**Plasmodium falciparum PF3D7_0206700, Adenylosuccinate lyase [Q7KWJ4]**

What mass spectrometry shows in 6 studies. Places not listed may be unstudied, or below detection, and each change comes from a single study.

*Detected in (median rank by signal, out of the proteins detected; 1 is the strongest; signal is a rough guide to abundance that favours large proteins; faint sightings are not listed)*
- stage V gametocytes; rank 460 of 2300 (1 study)
- asexual blood stage (Plasmodium falciparum with Homo sapiens); rank 1100 of 5900 (1 study)
- cultured cells; rank 900 of 3800 (2 studies, 820 to 980)
- gametocytes; rank 1900 of 4300 (1 study)
- cultured cells (Plasmodium falciparum with Homo sapiens); rank 1700 of 2500 (1 study)

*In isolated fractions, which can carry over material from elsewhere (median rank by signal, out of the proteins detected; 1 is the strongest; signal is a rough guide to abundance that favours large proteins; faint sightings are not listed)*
- gametocytes, 25-35% sucrose fraction; rank 310 of 1600 (1 study)
- gametocytes, 35-45% sucrose fraction; rank 500 of 1700 (1 study)